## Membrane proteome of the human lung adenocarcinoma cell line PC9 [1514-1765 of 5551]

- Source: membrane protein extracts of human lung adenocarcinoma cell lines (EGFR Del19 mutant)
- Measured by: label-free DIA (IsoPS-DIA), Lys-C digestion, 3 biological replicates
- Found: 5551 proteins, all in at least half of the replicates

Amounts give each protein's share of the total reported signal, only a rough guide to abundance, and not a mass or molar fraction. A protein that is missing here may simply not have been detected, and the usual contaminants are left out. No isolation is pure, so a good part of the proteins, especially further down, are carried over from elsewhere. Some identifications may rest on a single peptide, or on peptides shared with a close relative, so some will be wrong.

| Symbol | Name | Share (ppm) | Known location |
| --- | --- | --- | --- |
| ECSIT | Evolutionarily conserved signaling intermediate in Toll pathway, mitochondrial | 72 | cytoplasm and nucleus |
| ARMC1 | Armadillo repeat-containing protein 1 | 72 | cytoplasm and mitochondrion |
| MRPL53 | Large ribosomal subunit protein mL53 | 72 | mitochondrion |
| EIF2AK2 | Interferon-induced, double-stranded RNA-activated protein kinase | 71 | cytoplasm and nucleus |
| RAD21 | Double-strand-break repair protein rad21 homolog | 71 | nucleus and chromosome |
| CAMK2B/CAMK2G | Calcium/calmodulin-dependent protein kinase type II subunit beta | 71 | cytoplasm and cytoskeleton |
| CAP1 | Adenylyl cyclase-associated protein 1 | 71 | cell membrane |
| GDI2 | Rab GDP dissociation inhibitor beta | 71 | cytoplasm and membrane |
| ERAP1 | Endoplasmic reticulum aminopeptidase 1 | 71 | endoplasmic reticulum |
| SRP54 | Signal recognition particle subunit SRP54 | 71 | nucleus and cytoplasm |
| COQ2 | 4-hydroxybenzoate polyprenyltransferase, mitochondrial | 71 | mitochondrion |
| FXR1 | RNA-binding protein FXR1 | 71 | cytoplasm and cytoplasmic ribonucleoprotein granule |
| SNRPB/SNRPN | Small nuclear ribonucleoprotein-associated proteins B and B' | 71 | cytoplasm and cytosol |
| DEGS1 | Sphingolipid delta(4)-desaturase DES1 | 71 | mitochondrion and endoplasmic reticulum |
| PSMD2 | 26S proteasome non-ATPase regulatory subunit 2 | 70 |  |
| NIPAL2 | NIPA-like protein 2 | 70 | membrane |
| GTPBP4 | GTP-binding protein 4 | 70 | nucleus and nucleolus |
| AIFM2 | Ferroptosis suppressor protein 1 | 70 | lipid droplet and cell membrane |
| PAICS | Bifunctional phosphoribosylaminoimidazole carboxylase/phosphoribosylaminoimidazole succinocarboxamide synthetase | 70 |  |
| TOR1AIP1 | Torsin-1A-interacting protein 1 | 70 | nucleus |
| CLDND1 | Claudin domain-containing protein 1 | 70 | cell junction and tight junction |
| MT-CO1 | Cytochrome c oxidase subunit 1 | 70 | mitochondrion |
| PXMP4 | Peroxisomal membrane protein 4 | 70 | peroxisome |
| SUMF2 | Inactive C-alpha-formylglycine-generating enzyme 2 | 70 | endoplasmic reticulum |
| DDB1 | DNA damage-binding protein 1 | 70 | cytoplasm and nucleus |
| LARS1 | Leucine--tRNA ligase, cytoplasmic | 70 | cytoplasm |
| EXOC2 | Exocyst complex component 2 | 70 | midbody and midbody ring |
| NAPA | Alpha-soluble NSF attachment protein | 70 | cell membrane |
| SAMD8 | Sphingomyelin synthase-related protein 1 | 70 | endoplasmic reticulum |
| ENTPD6 | Ectonucleoside triphosphate diphosphohydrolase 6 | 70 | Golgi and secreted |
| CKAP5 | Cytoskeleton-associated protein 5 | 70 | cytoplasm and cytoskeleton |
| RAB17 | Ras-related protein Rab-17 | 69 | recycling endosome membrane and melanosome |
| HNRNPL | Heterogeneous nuclear ribonucleoprotein L | 69 | nucleus and nucleoplasm |
| UGGT2 | UDP-glucose:glycoprotein glucosyltransferase 2 | 69 | endoplasmic reticulum |
| ABHD10 | Palmitoyl-protein thioesterase ABHD10, mitochondrial | 69 | mitochondrion |
| TUSC3 | Dolichyl-diphosphooligosaccharide--protein glycosyltransferase subunit TUSC3 | 69 | endoplasmic reticulum |
| FKBP4 | Peptidyl-prolyl cis-trans isomerase FKBP4 | 69 | cytoplasm and cytosol |
| SLC38A10 | Solute carrier family 38 member 10 | 69 | membrane |
| COPE | Coatomer subunit epsilon | 69 | cytoplasm and Golgi |
| DPAGT1 | UDP-N-acetylglucosamine--dolichyl-phosphate N-acetylglucosaminephosphotransferase | 69 | endoplasmic reticulum |
| THOC2 | THO complex subunit 2 | 69 | nucleus and cytoplasm |
| LZTS2 | Leucine zipper putative tumor suppressor 2 | 69 | cytoplasm and cytoskeleton |
| TAOK2 | Serine/threonine-protein kinase TAO2 | 69 | cytoplasmic vesicle membrane and cytoplasm |
| MAN1A1 | Mannosyl-oligosaccharide 1,2-alpha-mannosidase IA | 69 | Golgi |
| ZDHHC9 | Palmitoyltransferase ZDHHC9 | 69 | endoplasmic reticulum and Golgi |
| INPP5A | Inositol polyphosphate-5-phosphatase A | 69 | cell membrane and cell projection |
| ABCB10 | ATP-binding cassette sub-family B member 10, mitochondrial | 69 | mitochondrion |
| CCDC171 | Coiled-coil domain-containing protein 171 | 69 |  |
| EIF5 | Eukaryotic translation initiation factor 5 | 68 | cytoplasm |
| PGRMC2 | Membrane-associated progesterone receptor component 2 | 68 | membrane and nucleus |
| LMF2 | Lipase maturation factor 2 | 68 | endoplasmic reticulum |
| ACOT13 | Acyl-coenzyme A thioesterase 13 | 68 | cytoplasm and cytosol |
| NBAS | NBAS subunit of NRZ tethering complex | 68 | cytoplasm and endoplasmic reticulum |
| ACER3 | Alkaline ceramidase 3 | 68 | endoplasmic reticulum and Golgi |
| CCDC86 | Coiled-coil domain-containing protein 86 | 68 | nucleus and chromosome |
| LEMD2 | LEM domain-containing protein 2 | 68 | nucleus and cytoplasm |
| NSUN5 | 28S rRNA (cytosine-C(5))-methyltransferase | 68 | nucleus and nucleolus |
| NIPSNAP2 | Protein NipSnap homolog 2 | 68 | mitochondrion |
| GALNT13 | Polypeptide N-acetylgalactosaminyltransferase 13 | 68 | Golgi |
| LAP3 | Cytosol aminopeptidase | 68 | cytoplasm |
| VMP1 | Vacuole membrane protein 1 | 68 | endoplasmic reticulum and cell membrane |
| TPI1 | Triosephosphate isomerase | 68 | cytoplasm |
| LGALS3BP | Galectin-3-binding protein | 68 | secreted and extracellular space |
| DNM1L | Dynamin-1-like protein | 67 | cytoplasm and cytosol |
| SLC35B3 | Adenosine 3'-phospho 5'-phosphosulfate transporter 2 | 67 | Golgi |
| ANXA7 | Annexin A7 | 67 |  |
| TGFBR1 | TGF-beta receptor type-1 | 67 | cell membrane and cell junction |
| RPS15 | Small ribosomal subunit protein uS19 | 67 | cytoplasm |
| MRPL4 | Large ribosomal subunit protein uL4m | 67 | mitochondrion |
| ETF1 | Eukaryotic peptide chain release factor subunit 1 | 67 | cytoplasm |
| TMEM237 | Transmembrane protein 237 | 67 | membrane and cell projection |
| PEX5 | Peroxisomal targeting signal 1 receptor | 67 | cytoplasm and cytosol |
| TOMM20 | Mitochondrial import receptor subunit TOM20 homolog | 67 | mitochondrion |
| MAPRE1 | Microtubule-associated protein RP/EB family member 1 | 67 | cytoplasm and cytoskeleton |
| ANXA3 | Annexin A3 | 67 |  |
| B4GALT4 | Beta-1,4-galactosyltransferase 4 | 67 | Golgi and secreted |
| IGF2BP3 | Insulin-like growth factor 2 mRNA-binding protein 3 | 66 | nucleus and cytoplasm |
| NDUFB5 | NADH dehydrogenase [ubiquinone] 1 beta subcomplex subunit 5, mitochondrial | 66 | mitochondrion |
| PDCD6 | Programmed cell death protein 6 | 66 | endoplasmic reticulum and cytoplasmic vesicle |
| ADIPOR1 | Adiponectin receptor protein 1 | 66 | cell membrane |
| ERGIC2 | Endoplasmic reticulum-Golgi intermediate compartment protein 2 | 66 | endoplasmic reticulum and Golgi |
| VPS4B | Vacuolar protein sorting-associated protein 4B | 66 | late endosome membrane |
| ELOVL6 | Very long chain fatty acid elongase 6 | 66 | endoplasmic reticulum |
| TALDO1 | Transaldolase | 66 | nucleus and cytoplasm |
| TIMM21 | Mitochondrial import inner membrane translocase subunit Tim21 | 66 | mitochondrion |
| LMLN | Leishmanolysin-like peptidase | 66 | cytoplasm and lipid droplet |
| MRPS9 | Small ribosomal subunit protein uS9m | 66 | mitochondrion |
| API5 | Apoptosis inhibitor 5 | 66 | nucleus and cytoplasm |
| QSOX1 | Sulfhydryl oxidase 1 | 66 | Golgi and secreted |
| VMA12 | Vacuolar ATPase assembly protein VMA12 | 65 | cytoplasmic vesicle and copi-coated vesicle membrane |
| FH | Fumarate hydratase, mitochondrial | 65 | mitochondrion and cytoplasm |
| STK16 | Serine/threonine-protein kinase 16 | 65 | cytoplasm and perinuclear region |
| MARS1 | Methionine--tRNA ligase, cytoplasmic | 65 | cytoplasm and cytosol |
| DPY19L4 | Probable C-mannosyltransferase DPY19L4 | 65 | membrane |
| ATL2 | Atlastin-2 | 65 | endoplasmic reticulum |
| WDR83OS | PAT complex subunit Asterix | 65 | endoplasmic reticulum |
| PUF60 | Poly(U)-binding-splicing factor PUF60 | 65 | nucleus |
| ULBP3 | UL16-binding protein 3 | 65 | cell membrane |
| MTUS1 | Microtubule-associated tumor suppressor 1 | 65 | mitochondrion and Golgi |
| MT-ND4 | NADH-ubiquinone oxidoreductase chain 4 | 65 | mitochondrion |
| SLC35F6 | Solute carrier family 35 member F6 | 65 | mitochondrion and lysosome |
| NXF1 | Nuclear RNA export factor 1 | 65 | nucleus and nucleoplasm |
| PTPN2 | Tyrosine-protein phosphatase non-receptor type 2 | 65 | endoplasmic reticulum and nucleus |
| MRPL18 | Large ribosomal subunit protein uL18m | 65 | mitochondrion |
| PTDSS2 | Phosphatidylserine synthase 2 | 65 | endoplasmic reticulum |
| PPFIBP1 | Liprin-beta-1 | 65 | cytoplasm and cell cortex |
| SERPINB5 | Serpin B5 | 64 | secreted and extracellular space |
| ARF3/ARF1 | ADP-ribosylation factor 3 | 64 | Golgi and cytoplasm |
| MRPL2 | Large ribosomal subunit protein uL2m | 64 | mitochondrion |
| PKP3 | Plakophilin-3 | 64 | nucleus and cell junction |
| PAM | Peptidyl-glycine alpha-amidating monooxygenase | 64 | cytoplasmic vesicle and secretory vesicle membrane |
| SDF2 | Stromal cell-derived factor 2 | 64 | secreted |
| ANXA13 | Annexin A13 | 64 | apical cell membrane and cell membrane |
| FARSB | Phenylalanine--tRNA ligase beta subunit | 64 | cytoplasm |
| MRPL14 | Large ribosomal subunit protein uL14m | 64 | mitochondrion |
| TMEM69 | Transmembrane protein 69 | 64 | membrane |
| GRHPR | Glyoxylate reductase/hydroxypyruvate reductase | 64 |  |
| EPHB4 | Ephrin type-B receptor 4 | 64 | cell membrane |
| GLRX3 | Glutaredoxin-3 | 64 | cytoplasm and cytosol |
| PUM3 | Pumilio homolog 3 | 64 | nucleus and nucleolus |
| UBE2J2 | Ubiquitin-conjugating enzyme E2 J2 | 64 | endoplasmic reticulum |
| DIMT1 | Dimethyladenosine transferase | 64 | nucleus and nucleoplasm |
| SLC16A7 | Monocarboxylate transporter 2 | 64 | cell membrane and basolateral cell membrane |
| LRP1 | Prolow-density lipoprotein receptor-related protein 1 | 64 | cell membrane and membrane |
| PTPRK | Receptor-type tyrosine-protein phosphatase kappa | 63 | cell junction and adherens junction |
| UPF1 | Regulator of nonsense transcripts 1 | 63 | cytoplasm and p-body |
| MKI67 | Proliferation marker protein Ki-67 | 63 | chromosome and nucleus |
| MRPL39 | Large ribosomal subunit protein mL39 | 63 | mitochondrion |
| NAT14 | Probable N-acetyltransferase 14 | 63 | membrane |
| ATP12A | Potassium-transporting ATPase alpha chain 2 | 63 | apical cell membrane |
| PTP4A1 | Protein tyrosine phosphatase type IVA 1 | 63 | cell membrane and early endosome |
| GPR39 | G-protein coupled receptor 39 | 63 | cell membrane |
| HTATSF1 | 17S U2 SnRNP complex component HTATSF1 | 63 | nucleus and chromosome |
| ARMC10 | Armadillo repeat-containing protein 10 | 63 | endoplasmic reticulum and mitochondrion |
| UGDH | UDP-glucose 6-dehydrogenase | 63 |  |
| COX16 | Cytochrome c oxidase assembly protein COX16 homolog, mitochondrial | 63 | mitochondrion |
| PLK1 | Serine/threonine-protein kinase PLK1 | 63 | nucleus and chromosome |
| PVR | Poliovirus receptor | 63 | cell membrane and secreted |
| ERAP2 | Endoplasmic reticulum aminopeptidase 2 | 63 | endoplasmic reticulum |
| VIM | Vimentin | 63 | cytoplasm and cytoskeleton |
| STK10 | Serine/threonine-protein kinase 10 | 63 | cell membrane |
| COPB1 | Coatomer subunit beta | 63 | cytoplasm and Golgi |
| EEA1 | Early endosome antigen 1 | 63 | cytoplasm and early endosome membrane |
| EIF3A | Eukaryotic translation initiation factor 3 subunit A | 63 | cytoplasm |
| IMMP2L | Mitochondrial inner membrane protease subunit 2 | 63 | mitochondrion |
| PMPCA | Mitochondrial-processing peptidase subunit alpha | 63 | mitochondrion |
| TRAM2 | Translocating chain-associated membrane protein 2 | 63 | membrane |
| GALNT4 | Polypeptide N-acetylgalactosaminyltransferase 4 | 62 | Golgi |
| KIDINS220 | Kinase D-interacting substrate of 220 kDa | 62 | membrane and late endosome |
| VSIG2 | V-set and immunoglobulin domain-containing protein 2 | 62 | membrane |
| UMPS | Uridine 5'-monophosphate synthase | 62 |  |
| FARP1 | FERM, ARHGEF and pleckstrin domain-containing protein 1 | 62 | cell membrane and synapse |
| ITGA1 | Integrin alpha-1 | 62 | membrane |
| UGT8 | 2-hydroxyacylsphingosine 1-beta-galactosyltransferase | 62 | membrane and endoplasmic reticulum |
| CAPN2 | Calpain-2 catalytic subunit | 62 | cytoplasm and cell membrane |
| YKT6 | Synaptobrevin homolog YKT6 | 62 | cytoplasm and cytosol |
| GSPT1 | Eukaryotic peptide chain release factor GTP-binding subunit ERF3A | 62 |  |
| COL15A1 | Collagen alpha-1(XV) chain | 62 | secreted and extracellular space |
| CDH2 | Cadherin-2 | 61 | cell membrane and sarcolemma |
| ACOT8 | Acyl-coenzyme A thioesterase 8 | 61 | peroxisome |
| ANKRD35 | Ankyrin repeat domain-containing protein 35 | 61 |  |
| IL18R1 | Interleukin-18 receptor 1 | 61 | membrane |
| PTPRJ | Receptor-type tyrosine-protein phosphatase eta | 61 | cell membrane and cell projection |
| FAS | Tumor necrosis factor receptor superfamily member 6 | 61 | cell membrane and membrane raft |
| NOC2L | Nucleolar complex protein 2 homolog | 61 | nucleus and nucleoplasm |
| RBM28 | RNA-binding protein 28 | 61 | nucleus and nucleolus |
| SLCO5A1 | Solute carrier organic anion transporter family member 5A1 | 61 | cell membrane |
| ENAH | Protein enabled homolog | 61 | cytoplasm and cytoskeleton |
| FMNL2 | Formin-like protein 2 | 61 | cytoplasm |
| NRP2 | Neuropilin-2 | 61 | membrane and secreted |
| SMC4 | Structural maintenance of chromosomes protein 4 | 61 | nucleus and cytoplasm |
| NUP205 | Nuclear pore complex protein Nup205 | 61 | nucleus and nuclear pore complex |
| MRPL21 | Large ribosomal subunit protein bL21m | 61 | mitochondrion |
| STARD3 | StAR-related lipid transfer protein 3 | 61 | late endosome membrane |
| RRAGC | Ras-related GTP-binding protein C | 60 | cytoplasm and nucleus |
| TNFRSF21 | Tumor necrosis factor receptor superfamily member 21 | 60 | cell membrane |
| SERINC3 | Serine incorporator 3 | 60 | cell membrane and Golgi |
| CAPRIN1 | Caprin-1 | 60 | cytoplasm and cytoplasmic ribonucleoprotein granule |
| INPP5F | Phosphatidylinositide phosphatase SAC2 | 60 | membrane and clathrin-coated pit |
| IST1 | IST1 homolog | 60 | cytoplasmic vesicle and cytoplasm |
| GCLM | Glutamate--cysteine ligase regulatory subunit | 60 |  |
| MPP4 | MAGUK p55 subfamily member 4 | 60 | cytoplasm |
| TOR3A | Torsin-3A | 60 | cytoplasm and endoplasmic reticulum |
| SEPTIN10 | Septin-10 | 60 | cytoplasm and cytoskeleton |
| AKR1B10 | Aldo-keto reductase family 1 member B10 | 60 | lysosome and secreted |
| ENPP4 | Bis(5'-adenosyl)-triphosphatase ENPP4 | 60 | cell membrane |
| MYO18A | Unconventional myosin-XVIIIa | 60 | Golgi and cytoplasm |
| KIF23 | Kinesin-like protein KIF23 | 59 | nucleus and cytoplasm |
| RUVBL2 | RuvB-like 2 | 59 | nucleus and nucleoplasm |
| BLTP2 | Bridge-like lipid transfer protein family member 2 | 59 | cell membrane and endoplasmic reticulum |
| DDX27 | Probable ATP-dependent RNA helicase DDX27 | 59 | nucleus and nucleolus |
| TLN1 | Talin-1 | 59 | cell projection and ruffle membrane |
| ACAA2 | 3-ketoacyl-CoA thiolase, mitochondrial | 59 | mitochondrion |
| UQCRQ | Cytochrome b-c1 complex subunit 8 | 59 | mitochondrion |
| BDH1 | D-beta-hydroxybutyrate dehydrogenase, mitochondrial | 59 | mitochondrion |
| CDC37 | Hsp90 co-chaperone Cdc37 | 59 | cytoplasm |
| SREBF1 | Sterol regulatory element-binding protein 1 | 59 | endoplasmic reticulum and Golgi |
| CDH3 | Cadherin-3 | 59 | cell membrane |
| PLSCR4 | Phospholipid scramblase 4 | 59 | cell membrane and nucleus |
| GJB5 | Gap junction beta-5 protein | 59 | cell membrane and cell junction |
| LMBRD2 | G-protein coupled receptor-associated protein LMBRD2 | 59 | cell membrane |
| DNAJA1 | DnaJ homolog subfamily A member 1 | 59 | membrane and cytoplasm |
| UNC45A | Protein unc-45 homolog A | 59 | cytoplasm and perinuclear region |
| MRPS30 | Large ribosomal subunit protein mL65 | 59 | mitochondrion |
| GHDC | GH3 domain-containing protein | 59 | endoplasmic reticulum and nucleus |
| LY75 | Lymphocyte antigen 75 | 59 | membrane |
| EIF5B | Eukaryotic translation initiation factor 5B | 59 | cytoplasm |
| TMLHE | Trimethyllysine dioxygenase, mitochondrial | 59 | mitochondrion |
| NPC2 | NPC intracellular cholesterol transporter 2 | 59 | secreted and endoplasmic reticulum |
| RINT1 | RAD50-interacting protein 1 | 58 | cytoplasm and endoplasmic reticulum |
| CLMN | Calmin | 58 | membrane |
| TLR2 | Toll-like receptor 2 | 58 | membrane and cytoplasmic vesicle |
| VWA8 | von Willebrand factor A domain-containing protein 8 | 58 | mitochondrion and peroxisome |
| ATP9A | Probable phospholipid-transporting ATPase IIA | 58 | early endosome membrane and recycling endosome membrane |
| DIPK1A | Divergent protein kinase domain 1A | 58 | endoplasmic reticulum |
| FARP2 | FERM, ARHGEF and pleckstrin domain-containing protein 2 | 58 |  |
| ALDH1A3 | Retinaldehyde dehydrogenase 3 | 58 | cytoplasm |
| ST3GAL1 | CMP-N-acetylneuraminate-beta-galactosamide-alpha-2,3-sialyltransferase 1 | 58 | Golgi and secreted |
| NDUFV1 | NADH dehydrogenase [ubiquinone] flavoprotein 1, mitochondrial | 58 | mitochondrion |
| TLCD4 | TLC domain-containing protein 4 | 58 | membrane |
| RBM14 | RNA-binding protein 14 | 58 | nucleus and nucleolus |
| NDUFS1 | NADH-ubiquinone oxidoreductase 75 kDa subunit, mitochondrial | 58 | mitochondrion |
| DNAJB12 | DnaJ homolog subfamily B member 12 | 58 | endoplasmic reticulum and nucleus |
| B2M | Beta-2-microglobulin | 58 | secreted and cell surface |
| MT-ND2 | NADH-ubiquinone oxidoreductase chain 2 | 58 | mitochondrion |
| PEX1 | Peroxisomal ATPase PEX1 | 58 | cytoplasm and cytosol |
| STX7 | Syntaxin-7 | 58 | early endosome membrane |
| WDR3 | WD repeat-containing protein 3 | 58 | nucleus and nucleolus |
| NAPG | Gamma-soluble NSF attachment protein | 58 | membrane and Golgi |
| PEX13 | Peroxisomal membrane protein PEX13 | 58 | peroxisome |
| MATR3 | Matrin-3 | 58 | nucleus |
| EIF3L | Eukaryotic translation initiation factor 3 subunit L | 57 | cytoplasm |
| TBL3 | Transducin beta-like protein 3 | 57 | nucleus and nucleolus |
| LAPTM4A | Lysosomal-associated transmembrane protein 4A | 57 | endomembrane system |
| ALG9 | Alpha-1,2-mannosyltransferase ALG9 | 57 | endoplasmic reticulum |
| TMOD3 | Tropomodulin-3 | 57 | cytoplasm and cytoskeleton |
| PAIP1 | Polyadenylate-binding protein-interacting protein 1 | 57 | cytoplasm |
| MREG | Melanoregulin | 57 | apical cell membrane and melanosome membrane |
| TXNRD1 | Thioredoxin reductase 1, cytoplasmic | 57 | cytoplasm and nucleus |
| TMEM18 | Transmembrane protein 18 | 57 | cytoplasm and nucleus |
| RTN2 | Reticulon-2 | 57 | endoplasmic reticulum and sarcoplasmic reticulum membrane |
| PXDN | Peroxidasin homolog | 57 | secreted and extracellular space |
| EIF3B | Eukaryotic translation initiation factor 3 subunit B | 57 | cytoplasm and stress granule |
| DDX18 | ATP-dependent RNA helicase DDX18 | 57 | nucleus and nucleolus |
| BUB3 | Mitotic checkpoint protein BUB3 | 57 | nucleus and chromosome |
| STIM2 | Stromal interaction molecule 2 | 57 | endoplasmic reticulum |
| KIF2C | Kinesin-like protein KIF2C | 57 | cytoplasm and cytoskeleton |
| PTGES | Prostaglandin E synthase | 56 | membrane and cytoplasm |
| OXSR1 | Serine/threonine-protein kinase OSR1 | 56 | cytoplasm |
| PSME3 | Proteasome activator complex subunit 3 | 56 | nucleus and cytoplasm |
| SERPINE1 | Plasminogen activator inhibitor 1 | 56 | secreted |
| NDUFA8 | NADH dehydrogenase [ubiquinone] 1 alpha subcomplex subunit 8 | 56 | mitochondrion |